Popdc3 (Popeye domain-containing protein 3), Mus musculus

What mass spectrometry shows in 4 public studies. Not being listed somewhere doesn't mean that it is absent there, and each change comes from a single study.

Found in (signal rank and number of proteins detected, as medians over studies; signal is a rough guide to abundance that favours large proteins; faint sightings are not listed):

• C2C12 cells — no. 3100 of 7200 (1 study)
• spleen — no. 3600 of 7800 (2 studies, 3000 to 4200)

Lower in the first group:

• 4 weeks vs 1 week of age — brain of C57BL/6J mice — 1.8× (n=9)
• high-fat diet-induced obesity vs chow-fed control — inguinal white adipose tissue of adult male C57BL/6J mice — quantified only in chow control (n=5)
• 4 weeks vs 1 week of age — kidney of C57BL/6J mice — 2.2× (n=10)